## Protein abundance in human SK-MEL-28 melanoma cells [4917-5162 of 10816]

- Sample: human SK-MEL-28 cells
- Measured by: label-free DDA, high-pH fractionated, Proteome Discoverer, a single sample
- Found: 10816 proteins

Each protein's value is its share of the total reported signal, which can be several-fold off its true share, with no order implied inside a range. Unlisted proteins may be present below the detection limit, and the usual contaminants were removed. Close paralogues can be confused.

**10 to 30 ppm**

| Gene name | Protein name |
| --- | --- |
| ABLIM3 | Actin-binding LIM protein 3 |
| ACP2 | Lysosomal acid phosphatase |
| ADAT3 | Probable inactive tRNA-specific adenosine deaminase-like protein 3 |
| ADGRA3 | Adhesion G protein-coupled receptor A3 |
| ALMS1 | Centrosome-associated protein ALMS1 |
| AMOT | Angiomotin |
| AMOTL1 | Angiomotin-like protein 1 |
| ANK3 | Ankyrin-3 |
| ANKRD52 | Serine/threonine-protein phosphatase 6 regulatory ankyrin repeat subunit C |
| APOBEC3B | DNA dC->dU-editing enzyme APOBEC-3B |
| APTX | Aprataxin |
| ARAF | Serine/threonine-protein kinase A-Raf |
| ARHGAP29 | Rho GTPase-activating protein 29 |
| ARL2BP | ADP-ribosylation factor-like protein 2-binding protein |
| ARMCX1 | Armadillo repeat-containing X-linked protein 1 |
| ATF7IP | Activating transcription factor 7-interacting protein 1 |
| ATP6V0A2 | V-type proton ATPase 116 kDa subunit a 2 |
| ATP9B | Probable phospholipid-transporting ATPase IIB |
| AUH | Methylglutaconyl-CoA hydratase, mitochondrial |
| BCAR3 | Breast cancer anti-estrogen resistance protein 3 |
| BPGM | Bisphosphoglycerate mutase |
| BRAF | Serine/threonine-protein kinase B-raf |
| BRI3BP | BRI3-binding protein |
| BRPF1 | Peregrin |
| CADM1 | Cell adhesion molecule 1 |
| CALCOCO1 | Calcium-binding and coiled-coil domain-containing protein 1 |
| CANT1 | Soluble calcium-activated nucleotidase 1 |
| CBX4 | E3 SUMO-protein ligase CBX4 |
| CCDC88C | Protein Daple |
| CCN2 | CCN family member 2 |
| CDCA2 | Cell division cycle-associated protein 2 |
| CDK16 | Cyclin-dependent kinase 16 |
| CDK17 | Cyclin-dependent kinase 17 |
| CDR2 | Cerebellar degeneration-related protein 2 |
| CENPU | Centromere protein U |
| CEP55 | Centrosomal protein of 55 kDa |
| CHEK1 | Serine/threonine-protein kinase Chk1 |
| CHM | Rab proteins geranylgeranyltransferase component A 1 |
| CKAP2 | Cytoskeleton-associated protein 2 |
| CLK3 | Dual specificity protein kinase CLK3 |
| CLP1 | Polyribonucleotide 5'-hydroxyl-kinase Clp1 |
| CMPK2 | UMP-CMP kinase 2, mitochondrial |
| COIL | Coilin |
| COMMD1 | COMM domain-containing protein 1 |
| COMMD5 | COMM domain-containing protein 5 |
| COQ8A | Atypical kinase COQ8A, mitochondrial |
| COX17 | Cytochrome c oxidase copper chaperone |
| CRIPT | Cysteine-rich PDZ-binding protein |
| CST7 | Cystatin-F |
| CTBS | Di-N-acetylchitobiase |
| CYBA | Cytochrome b-245 light chain |
| DCLK1 | Serine/threonine-protein kinase DCLK1 |
| DCTD | Deoxycytidylate deaminase |
| DDX19A | ATP-dependent RNA helicase DDX19A |
| DHX40 | Probable ATP-dependent RNA helicase DHX40 |
| DMXL2 | DmX-like protein 2 |
| DPH2 | 2-(3-amino-3-carboxypropyl)histidine synthase subunit 2 |
| DROSHA | Ribonuclease 3 |
| EEF1AKMT4 | EEF1A lysine methyltransferase 4 |
| EHBP1L1 | EH domain-binding protein 1-like protein 1 |
| EHD2 | EH domain-containing protein 2 |
| EPS8L3 | Epidermal growth factor receptor kinase substrate 8-like protein 3 |
| ERF | ETS domain-containing transcription factor ERF |
| FCRLA | Fc receptor-like A |
| FHIP1B | FHF complex subunit HOOK-interacting protein 1B |
| FOCAD | Focadhesin |
| GAB2 | GRB2-associated-binding protein 2 |
| GABARAPL2 | Gamma-aminobutyric acid receptor-associated protein-like 2 |
| GALNS | N-acetylgalactosamine-6-sulfatase |
| GALNT7 | N-acetylgalactosaminyltransferase 7 |
| GINS1 | DNA replication complex GINS protein PSF1 |
| GINS2 | DNA replication complex GINS protein PSF2 |
| GLMN | Glomulin |
| GLRX5 | Glutaredoxin-related protein 5, mitochondrial |
| GLT8D1 | Glycosyltransferase 8 domain-containing protein 1 |
| GNA12 | Guanine nucleotide-binding protein subunit alpha-12 |
| GPR107 | Protein GPR107 |
| GRK6 | G protein-coupled receptor kinase 6 |
| GSDME | Gasdermin-E |
| GTPBP6 | Putative GTP-binding protein 6 |
| GZF1 | GDNF-inducible zinc finger protein 1 |
| HAUS4 | HAUS augmin-like complex subunit 4 |
| HDAC6 | Protein deacetylase HDAC6 |
| HSD17B8 | (3R)-3-hydroxyacyl-CoA dehydrogenase |
| HSDL1 | Inactive hydroxysteroid dehydrogenase-like protein 1 |
| INO80E | INO80 complex subunit E |
| ITPRIP | Inositol 1,4,5-trisphosphate receptor-interacting protein |
| KCTD10 | BTB/POZ domain-containing adapter for CUL3-mediated RhoA degradation protein 3 |
| KIAA1671 | Uncharacterized protein KIAA1671 |
| KIF3B | Kinesin-like protein KIF3B |
| KMT2B | Histone-lysine N-methyltransferase 2B |
| LDAH | Lipid droplet-associated hydrolase |
| LDB1 | LIM domain-binding protein 1 |
| LDLRAP1 | Low density lipoprotein receptor adapter protein 1 |
| LIMCH1 | LIM and calponin homology domains-containing protein 1 |
| LPIN2 | Phosphatidate phosphatase LPIN2 |
| LRRC8C | Volume-regulated anion channel subunit LRRC8C |
| LSM1 | U6 snRNA-associated Sm-like protein LSm1 |
| LYSMD2 | LysM and putative peptidoglycan-binding domain-containing protein 2 |
| LZTR1 | Leucine-zipper-like transcriptional regulator 1 |
| MACROH2A2 | Core histone macro-H2A.2 |
| MANBA | Beta-mannosidase |
| MAP4K3 | Mitogen-activated protein kinase kinase kinase kinase 3 |
| MAP7 | Ensconsin |
| MARCHF5 | E3 ubiquitin-protein ligase MARCHF5 |
| MBD2 | Methyl-CpG-binding domain protein 2 |
| MBP | Myelin basic protein |
| MDP1 | Magnesium-dependent phosphatase 1 |
| MED18 | Mediator of RNA polymerase II transcription subunit 18 |
| MED20 | Mediator of RNA polymerase II transcription subunit 20 |
| MIB1 | E3 ubiquitin-protein ligase MIB1 |
| MIB2 | E3 ubiquitin-protein ligase MIB2 |
| MIS12 | Protein MIS12 homolog |
| MORF4L2 | Mortality factor 4-like protein 2 |
| MPHOSPH8 | M-phase phosphoprotein 8 |
| MPV17L2 | Mpv17-like protein 2 |
| MRM1 | rRNA methyltransferase 1, mitochondrial |
| MRTFA | Myocardin-related transcription factor A |
| MT-ND4 | NADH-ubiquinone oxidoreductase chain 4 |
| MYO9A | Unconventional myosin-IXa |
| NCOA3 | Nuclear receptor coactivator 3 |
| NDFIP2 | NEDD4 family-interacting protein 2 |
| NDST1 | Bifunctional heparan sulfate N-deacetylase/N-sulfotransferase 1 |
| NEDD4 | E3 ubiquitin-protein ligase NEDD4 |
| NFKBIE | NF-kappa-B inhibitor epsilon |
| NLK | Serine/threonine-protein kinase NLK |
| NME2 | Nucleoside diphosphate kinase B |
| NME6 | Nucleoside diphosphate kinase 6 |
| NOM1 | Nucleolar MIF4G domain-containing protein 1 |
| NUBPL | Iron-sulfur cluster transfer protein NUBPL |
| NUP42 | Nucleoporin NUP42 |
| OBI1 | ORC ubiquitin ligase 1 |
| OGFOD3 | 2-oxoglutarate and iron-dependent oxygenase domain-containing protein 3 |
| OPHN1 | Oligophrenin-1 |
| ORC6 | Origin recognition complex subunit 6 |
| OTUB2 | Ubiquitin thioesterase OTUB2 |
| PALS1 | Protein PALS1 |
| PARP2 | Poly [ADP-ribose] polymerase 2 |
| PASK | PAS domain-containing serine/threonine-protein kinase |
| PCYOX1L | Prenylcysteine oxidase 1-like |
| PDLIM2 | PDZ and LIM domain protein 2 |
| PHF8 | Histone lysine demethylase PHF8 |
| PHLDB3 | Pleckstrin homology-like domain family B member 3 |
| PIK3CA | Phosphatidylinositol 4,5-bisphosphate 3-kinase catalytic subunit alpha isoform |
| PLEKHA4 | Pleckstrin homology domain-containing family A member 4 |
| PM20D2 | Xaa-Arg dipeptidase |
| PNPLA2 | Patatin-like phospholipase domain-containing protein 2 |
| POLR2F | DNA-directed RNA polymerases I, II, and III subunit RPABC2 |
| POLR2G | DNA-directed RNA polymerase II subunit RPB7 |
| POLR3D | DNA-directed RNA polymerase III subunit RPC4 |
| POMGNT1 | Protein O-linked-mannose beta-1,2-N-acetylglucosaminyltransferase 1 |
| POP4 | Ribonuclease P protein subunit p29 |
| PPP1R11 | E3 ubiquitin-protein ligase PPP1R11 |
| PPP1R9A | Neurabin-1 |
| PPP2R3A | Serine/threonine-protein phosphatase 2A regulatory subunit B'' subunit alpha |
| PRAG1 | Inactive tyrosine-protein kinase PRAG1 |
| PREX1 | Phosphatidylinositol 3,4,5-trisphosphate-dependent Rac exchanger 1 protein |
| PSMG4 | Proteasome assembly chaperone 4 |
| PTPRA | Receptor-type tyrosine-protein phosphatase alpha |
| PTPRG | Receptor-type tyrosine-protein phosphatase gamma |
| PTPRM | Receptor-type tyrosine-protein phosphatase mu |
| PUDP | Pseudouridine-5'-phosphatase |
| PXDN | Peroxidasin homolog |
| RAB22A | Ras-related protein Rab-22A |
| RAB27B | Ras-related protein Rab-27B |
| RAB4B | Ras-related protein Rab-4B |
| RAB5A | Ras-related protein Rab-5A |
| RAPGEF1 | Rap guanine nucleotide exchange factor 1 |
| RBL1 | Retinoblastoma-like protein 1 |
| RELL1 | RELT-like protein 1 |
| RETREG3 | Reticulophagy regulator 3 |
| RHOQ | Rho-related GTP-binding protein RhoQ |
| RICTOR | Rapamycin-insensitive companion of mTOR |
| RIDA | 2-iminobutanoate/2-iminopropanoate deaminase |
| RIGI | Antiviral innate immune response receptor RIG-I |
| RMND1 | Required for meiotic nuclear division protein 1 homolog |
| RMND5A | E3 ubiquitin-protein transferase RMND5A |
| RNASEH1 | Ribonuclease H1 |
| RND3 | Rho-related GTP-binding protein RhoE |
| RNF149 | E3 ubiquitin-protein ligase RNF149 |
| RPP40 | Ribonuclease P protein subunit p40 |
| RPUSD4 | Pseudouridylate synthase RPUSD4, mitochondrial |
| RRAGC | Ras-related GTP-binding protein C |
| RSRC1 | Serine/Arginine-related protein 53 |
| RUSF1 | RUS family member 1 |
| SCRN3 | Secernin-3 |
| SEC11A | Signal peptidase complex catalytic subunit SEC11A |
| SELENOH | Selenoprotein H |
| SEMA6A | Semaphorin-6A |
| SETD2 | Histone-lysine N-methyltransferase SETD2 |
| SLC23A2 | Solute carrier family 23 member 2 |
| SLC38A2 | Sodium-coupled neutral amino acid symporter 2 |
| SLC67A1 | Solute carrier family 67 member A1 |
| SLFN11 | Schlafen family member 11 |
| SMAD4 | Mothers against decapentaplegic homolog 4 |
| SMG7 | Nonsense-mediated mRNA decay factor SMG7 |
| SMIM26 | Small integral membrane protein 26 |
| SNX33 | Sorting nexin-33 |
| SORCS1 | VPS10 domain-containing receptor SorCS1 |
| SPC25 | Kinetochore protein Spc25 |
| SPIN1 | Spindlin-1 |
| SPIRE2 | Protein spire homolog 2 |
| SPTLC2 | Serine palmitoyltransferase 2 |
| SRXN1 | Sulfiredoxin-1 |
| SSX2IP | Afadin- and alpha-actinin-binding protein |
| STBD1 | Starch-binding domain-containing protein 1 |
| STK25 | Serine/threonine-protein kinase 25 |
| STK38L | Serine/threonine-protein kinase 38-like |
| TAF9 | Transcription initiation factor TFIID subunit 9 |
| TBC1D1 | TBC1 domain family member 1 |
| TBC1D2B | TBC1 domain family member 2B |
| TERF2 | Telomeric repeat-binding factor 2 |
| TMED8 | Protein TMED8 |
| TMEM120A | Transmembrane protein 120A |
| TNRC18 | Trinucleotide repeat-containing gene 18 protein |
| TOX4 | TOX high mobility group box family member 4 |
| TRAK2 | Trafficking kinesin-binding protein 2 |
| TRAPPC13 | Trafficking protein particle complex subunit 13 |
| TRIM22 | E3 ubiquitin-protein ligase TRIM22 |
| TRIM5 | Tripartite motif-containing protein 5 |
| TSPAN14 | Tetraspanin-14 |
| TTC13 | Tetratricopeptide repeat protein 13 |
| TTC28 | Tetratricopeptide repeat protein 28 |
| TUBGCP4 | Gamma-tubulin complex component 4 |
| UBAC1 | Ubiquitin-associated domain-containing protein 1 |
| UCK2 | Uridine-cytidine kinase 2 |
| UPF3B | Regulator of nonsense transcripts 3B |
| UXT | Protein UXT |
| VAV2 | Guanine nucleotide exchange factor VAV2 |
| VPS13D | Intermembrane lipid transfer protein VPS13D |
| WASHC2A | WASH complex subunit 2A |
| WDR89 | WD repeat-containing protein 89 |
| WDSUB1 | WD repeat, SAM and U-box domain-containing protein 1 |
| WNK3 | Serine/threonine-protein kinase WNK3 |
| WRN | Bifunctional 3'-5' exonuclease/ATP-dependent helicase WRN |
| XPC | DNA repair protein complementing XP-C cells |
| ZBTB10 | Zinc finger and BTB domain-containing protein 10 |
| ZCCHC9 | Zinc finger CCHC domain-containing protein 9 |
| ZFAND1 | AN1-type zinc finger protein 1 |
| ZNF114 | Zinc finger protein 114 |
| ZNF451 | E3 SUMO-protein ligase ZNF451 |
| ZNF512B | Zinc finger protein 512B |
| ZNF592 | Zinc finger protein 592 |
| ZNF593 | Zinc finger protein 593 |
| ZNF704 | Zinc finger protein 704 |
| ZRANB3 | DNA annealing helicase and endonuclease ZRANB3 |